Title: Caenorhabditis elegans K Homology domain-containing protein (C12D8.1)

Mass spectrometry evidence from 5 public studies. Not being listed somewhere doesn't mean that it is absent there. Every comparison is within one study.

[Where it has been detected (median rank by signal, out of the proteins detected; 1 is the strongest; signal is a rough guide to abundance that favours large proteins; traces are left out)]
- whole body [#1400 of 4900 (4 studies, 670 to 2100)]
- larva [#1400 of 3300 (1 study)]
- dauer larva [#1500 of 3100 (1 study)]

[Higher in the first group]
- day 5 vs day 1 of adulthood, wild type [whole adult C. elegans worms]: 1.6x (n=4)